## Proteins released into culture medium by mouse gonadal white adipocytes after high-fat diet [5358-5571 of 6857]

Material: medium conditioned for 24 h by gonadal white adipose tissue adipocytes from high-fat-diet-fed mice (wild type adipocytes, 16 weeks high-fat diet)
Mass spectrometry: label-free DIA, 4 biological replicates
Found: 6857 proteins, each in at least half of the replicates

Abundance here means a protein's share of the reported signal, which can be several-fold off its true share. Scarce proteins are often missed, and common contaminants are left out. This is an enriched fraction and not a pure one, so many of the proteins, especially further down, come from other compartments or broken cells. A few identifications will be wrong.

| Gene | Abundance (ppm) | Detected in | Usual location |
| --- | --- | --- | --- |
| Asah2 | 5.9 | 4/4 | cell membrane and membrane raft |
| Txnip | 5.9 | 4/4 | cytoplasm |
| Slc33a1 | 5.9 | 4/4 | endoplasmic reticulum |
| Dhx58 | 5.9 | 4/4 | cytoplasm |
| Rnf20 | 5.9 | 4/4 | nucleus |
| Cdk2 | 5.9 | 4/4 | cytoplasm and cytoskeleton |
| Pik3cd | 5.9 | 4/4 | cytoplasm |
| Gmeb2 | 5.9 | 3/4 | nucleus and cytoplasm |
| Ints8 | 5.9 | 4/4 | nucleus and chromosome |
| Nelfb | 5.8 | 4/4 | nucleus |
| Med23 | 5.8 | 4/4 | nucleus |
| Pold1 | 5.8 | 4/4 | nucleus |
| Ndufaf1 | 5.8 | 4/4 | mitochondrion |
| Mtif2 | 5.8 | 4/4 | mitochondrion |
| Gsk3a | 5.8 | 4/4 |  |
| Nrxn2 | 5.8 | 3/4 | presynaptic cell membrane |
| Pdpk1 | 5.8 | 4/4 | cytoplasm and nucleus |
| Extl3 | 5.8 | 4/4 | endoplasmic reticulum and Golgi |
| Ggnbp2 | 5.8 | 4/4 | cytoplasmic vesicle |
| Ddx24 | 5.8 | 3/4 | cytoplasm and nucleus |
| Ralgapa1 | 5.8 | 4/4 | cytoplasm and nucleus |
| Nle1 | 5.8 | 4/4 | nucleus and nucleolus |
| Clcn5 | 5.8 | 4/4 | Golgi and endosome membrane |
| Spin1 | 5.8 | 4/4 | nucleus and cytoplasm |
| Smarcb1 | 5.8 | 4/4 | nucleus |
| Pomp | 5.8 | 3/4 | cytoplasm and cytosol |
| Reck | 5.8 | 4/4 | cell membrane |
| Psmg4 | 5.8 | 4/4 |  |
| Arfgap2 | 5.8 | 4/4 | cytoplasm and Golgi |
| Phyh | 5.8 | 4/4 | peroxisome |
| Pygm | 5.8 | 4/4 |  |
| Tnfrsf12a | 5.8 | 4/4 | membrane |
| Zc3h11a | 5.8 | 4/4 | nucleus |
| Ppip5k2 | 5.8 | 4/4 | cytoplasm and cytosol |
| Inpp5b | 5.8 | 4/4 | cytoplasm and cytosol |
| Padi2 | 5.8 | 4/4 | cytoplasm |
| Prmt3 | 5.8 | 4/4 | cytoplasm and cytosol |
| Cic | 5.8 | 3/4 | nucleus |
| Bet1l | 5.7 | 4/4 | Golgi |
| Dnaaf5 | 5.7 | 4/4 | cytoplasm and cytoplasmic granule |
| Arl2bp | 5.7 | 4/4 | cytoplasm and mitochondrion |
| Rcbtb2 | 5.7 | 3/4 | cytoplasmic vesicle and secretory vesicle |
| Rabgap1l | 5.7 | 4/4 | early endosome and Golgi |
| Zfyve1 | 5.7 | 4/4 | Golgi and endoplasmic reticulum |
| Csnk1d | 5.7 | 4/4 | cytoplasm and nucleus |
| Gxylt1 | 5.7 | 4/4 | membrane |
| Pip5k1a | 5.7 | 4/4 | cell membrane and cytoplasm |
| Naip2 | 5.7 | 4/4 |  |
| Slfnl1 | 5.7 | 4/4 |  |
| Mucl3 | 5.7 | 3/4 | cell membrane and cytoplasm |
| Mvk | 5.7 | 4/4 | cytoplasm and peroxisome |
| Zfyve19 | 5.7 | 4/4 | cytoplasm and cytoskeleton |
| Plekhg5 | 5.7 | 4/4 | cytoplasm and perinuclear region |
| Pex39 | 5.7 | 4/4 | peroxisome |
| Trmt5 | 5.7 | 4/4 | mitochondrion and nucleus |
| Bcar1 | 5.7 | 4/4 | cell junction and focal adhesion |
| Pabpc6 | 5.7 | 4/4 |  |
| Trim66 | 5.7 | 3/4 | nucleus |
| Phospho1 | 5.7 | 4/4 | extracellular vesicle |
| Sfrp1 | 5.7 | 4/4 | secreted |
| Snx14 | 5.7 | 4/4 | lysosome and late endosome membrane |
| Abca9 | 5.7 | 4/4 | membrane |
| Nup153 | 5.6 | 4/4 | nucleus and nuclear pore complex |
| Nectin1 | 5.6 | 4/4 | cell membrane and cell junction |
| Tp53rkb | 5.6 | 4/4 | nucleus |
| Uxs1 | 5.6 | 4/4 | Golgi |
| Xxylt1 | 5.6 | 4/4 | endoplasmic reticulum |
| Shroom4 | 5.6 | 4/4 | cytoplasm and cytoskeleton |
| Heatr5b | 5.6 | 4/4 | cytoplasm and perinuclear region |
| Fbxw11 | 5.6 | 4/4 | cytoplasm and nucleus |
| Chst12 | 5.6 | 4/4 | Golgi |
| Exosc5 | 5.6 | 4/4 | nucleus and nucleolus |
| Arhgef11 | 5.6 | 4/4 |  |
| Ipo13 | 5.6 | 4/4 | cytoplasm and nucleus |
| Pmvk | 5.6 | 4/4 | cytoplasm and cytosol |
| Zdhhc5 | 5.6 | 4/4 | cell membrane |
| Tamm41 | 5.6 | 4/4 | mitochondrion |
| Sdf2 | 5.6 | 4/4 | secreted |
| Cux1 | 5.6 | 4/4 | nucleus |
| Cnih1 | 5.6 | 4/4 | endoplasmic reticulum and Golgi |
| Ccdc65 | 5.6 | 3/4 | cytoplasm and cytoskeleton |
| Homer1 | 5.6 | 4/4 | cytoplasm and postsynaptic density |
| Pik3ca | 5.6 | 4/4 |  |
| Lrrn4 | 5.6 | 4/4 | membrane |
| Cog3 | 5.6 | 4/4 | Golgi |
| Flcn | 5.6 | 4/4 | lysosome and cytoplasm |
| Mmp14 | 5.6 | 4/4 | cell membrane and melanosome |
| Gfi1 | 5.6 | 4/4 | nucleus |
| Dap | 5.6 | 4/4 |  |
| Card19 | 5.6 | 4/4 | endoplasmic reticulum and mitochondrion |
| Mrpl38 | 5.6 | 4/4 | mitochondrion |
| Rab29 | 5.6 | 4/4 | cell membrane and cytoplasm |
| Rfx1 | 5.6 | 4/4 | nucleus |
| Abr | 5.5 | 4/4 |  |
| Otulinl | 5.5 | 4/4 | cytoplasm and endoplasmic reticulum |
| Mff | 5.5 | 4/4 | mitochondrion and peroxisome |
| Bud31 | 5.5 | 4/4 | nucleus |
| Cbll1 | 5.5 | 4/4 | nucleus and nucleoplasm |
| Q3TQI7 | 5.5 | 4/4 | nucleus and chromosome |
| Elovl1 | 5.5 | 4/4 | endoplasmic reticulum |
| Mapk6 | 5.5 | 4/4 | cytoplasm and nucleus |
| Usp12 | 5.5 | 4/4 | nucleus and cytoplasm |
| Itgad | 5.5 | 4/4 | membrane |
| Rassf4 | 5.5 | 4/4 |  |
| Phka2 | 5.5 | 4/4 | cell membrane |
| Hsdl1 | 5.5 | 4/4 | mitochondrion |
| Phactr4 | 5.5 | 4/4 | cytoplasm and cell projection |
| Prodh | 5.5 | 4/4 | mitochondrion |
| Rrm1 | 5.5 | 4/4 | cytoplasm |
| Sfxn5 | 5.5 | 4/4 | mitochondrion |
| Mrpl46 | 5.5 | 4/4 | mitochondrion |
| Snca | 5.5 | 4/4 | cytoplasm and membrane |
| Irf2bp2 | 5.5 | 4/4 | cytoplasm and nucleus |
| Slc35b4 | 5.5 | 3/4 | endoplasmic reticulum |
| Slc25a35 | 5.5 | 4/4 | mitochondrion |
| Ctdnep1 | 5.5 | 4/4 | endoplasmic reticulum and nucleus |
| Gne | 5.5 | 4/4 | cytoplasm and cytosol |
| Slc25a17 | 5.5 | 4/4 | cytoplasm and peroxisome |
| Ncor1 | 5.5 | 4/4 | nucleus |
| Clpb | 5.5 | 3/4 |  |
| M1ap | 5.5 | 4/4 | cytoplasm |
| Pum2 | 5.5 | 4/4 | cytoplasm and cytoplasmic granule |
| Smpd3 | 5.4 | 4/4 | Golgi and cell membrane |
| Kin | 5.4 | 4/4 | nucleus and cytoplasm |
| Ephb4 | 5.4 | 4/4 | cell membrane |
| Slc29a3 | 5.4 | 3/4 | lysosome and late endosome membrane |
| Tfip11 | 5.4 | 4/4 | cytoplasm and nucleus |
| Sema4d | 5.4 | 4/4 | cell membrane |
| Bcl10 | 5.4 | 4/4 | cytoplasm and membrane raft |
| Eif4ebp2 | 5.4 | 3/4 | cytoplasm and nucleus |
| Gtf2e1 | 5.4 | 4/4 | nucleus |
| Asdurf | 5.4 | 4/4 |  |
| Mgat5 | 5.4 | 4/4 | Golgi and perikaryon |
| Ppp4r3b | 5.4 | 4/4 | cytoplasm and cytoskeleton |
| Gtf3c1 | 5.4 | 4/4 | nucleus |
| Tmem209 | 5.4 | 4/4 | membrane and nucleus |
| Stau1 | 5.4 | 4/4 | cytoplasm and rough endoplasmic reticulum |
| Q8C3W1 | 5.4 | 4/4 | cytoplasm |
| Arhgap5 | 5.4 | 4/4 | cytoplasm and cell membrane |
| Psd4 | 5.4 | 4/4 | cell membrane and cell projection |
| Kif26a | 5.4 | 4/4 | cytoplasm and cytoskeleton |
| Pygo2 | 5.4 | 3/4 |  |
| Gna12 | 5.4 | 3/4 | cell membrane and lateral cell membrane |
| Acot4 | 5.4 | 4/4 | peroxisome |
| Mrpl39 | 5.4 | 4/4 | mitochondrion |
| Xiap | 5.4 | 3/4 | cytoplasm and nucleus |
| Foxg1 | 5.4 | 3/4 | nucleus |
| Msrb2 | 5.4 | 4/4 | mitochondrion |
| Tsc2 | 5.4 | 4/4 | lysosome and cytoplasm |
| Ubp1 | 5.4 | 4/4 | nucleus |
| Pdcl | 5.3 | 4/4 | cell projection and cilium |
| Wdr33 | 5.3 | 4/4 | nucleus |
| Znf326 | 5.3 | 4/4 | nucleus |
| Gatad2a | 5.3 | 4/4 | nucleus and chromosome |
| Nfyc | 5.3 | 4/4 | nucleus |
| Bnip2 | 5.3 | 4/4 | cytoplasm and perinuclear region |
| Elf1 | 5.3 | 4/4 | nucleus |
| Rbm33 | 5.3 | 4/4 | nucleus and cytoplasm |
| Colec12 | 5.3 | 4/4 | membrane |
| Ilkap | 5.3 | 4/4 | cytoplasm |
| Coq6 | 5.3 | 4/4 | mitochondrion and Golgi |
| Tmem168 | 5.3 | 4/4 | nucleus |
| Lrrn4cl | 5.3 | 4/4 | membrane |
| Dtymk | 5.3 | 3/4 |  |
| Scara5 | 5.3 | 4/4 | cell membrane |
| Riok3 | 5.3 | 4/4 | cytoplasm |
| Pdpr | 5.3 | 4/4 | mitochondrion |
| Fgfr1op2 | 5.3 | 4/4 | cytoplasm |
| Fig4 | 5.3 | 4/4 | endosome membrane |
| Fam3a | 5.3 | 3/4 | secreted |
| Micu2 | 5.3 | 4/4 | mitochondrion |
| Pxk | 5.3 | 4/4 | cytoplasm and cell membrane |
| Pak1ip1 | 5.3 | 4/4 | nucleus and nucleolus |
| Ubtd2 | 5.3 | 3/4 | cytoplasm |
| Tsr1 | 5.3 | 4/4 | nucleus and nucleolus |
| Tyw5 | 5.3 | 4/4 |  |
| Camlg | 5.3 | 4/4 | endoplasmic reticulum |
| Ppp1r8 | 5.3 | 4/4 | nucleus |
| Mrpl16 | 5.3 | 4/4 | mitochondrion |
| Ccn2 | 5.3 | 4/4 | secreted and extracellular space |
| Tha1 | 5.3 | 4/4 |  |
| Pdp2 | 5.3 | 4/4 | mitochondrion |
| Clec16a | 5.2 | 4/4 | endosome membrane and lysosome |
| Bok | 5.2 | 4/4 | mitochondrion and endoplasmic reticulum |
| Tubgcp6 | 5.2 | 3/4 | cytoplasm and cytoskeleton |
| Dtx2 | 5.2 | 3/4 | cytoplasm and nucleus |
| Coro2b | 5.2 | 4/4 | cytoplasm and cytoskeleton |
| Cmtm7 | 5.2 | 4/4 | membrane |
| Rnf121 | 5.2 | 4/4 | endoplasmic reticulum |
| Rreb1 | 5.2 | 4/4 | nucleus |
| Qprt | 5.2 | 4/4 |  |
| Bccip | 5.2 | 3/4 | nucleus and cytoplasm |
| Pcif1 | 5.2 | 4/4 | nucleus |
| Vrk3 | 5.2 | 4/4 | nucleus and cytoplasm |
| Snx11 | 5.2 | 4/4 | cell membrane and endosome |
| Slc43a2 | 5.2 | 4/4 | cell membrane and basolateral cell membrane |
| Rad50 | 5.2 | 4/4 | nucleus and chromosome |
| Bcl7b | 5.2 | 4/4 |  |
| Slc2a1 | 5.2 | 4/4 | cell membrane and photoreceptor inner segment |
| Trim33 | 5.2 | 4/4 | nucleus |
| Ttc27 | 5.2 | 4/4 |  |
| Wdr24 | 5.2 | 4/4 | lysosome |
| Snap25 | 5.2 | 3/4 | cytoplasm and perinuclear region |
| Znf385a | 5.2 | 3/4 | cytoplasm and nucleus |
| Atp11a | 5.2 | 4/4 | cell membrane and early endosome |
| Spsb2 | 5.2 | 4/4 | cytoplasm and cytosol |
| Rab3b | 5.2 | 3/4 | cell membrane and Golgi |
| Rnf170 | 5.2 | 4/4 | endoplasmic reticulum |
| Cst6 | 5.2 | 4/4 |  |
| Nepn | 5.2 | 3/4 | secreted |
| Nrbf2 | 5.2 | 3/4 | nucleus and cytoplasm |
| Scyl3 | 5.1 | 4/4 | cytoplasm and Golgi |
| Rprd2 | 5.1 | 4/4 |  |
| Tns2 | 5.1 | 4/4 | cell junction and focal adhesion |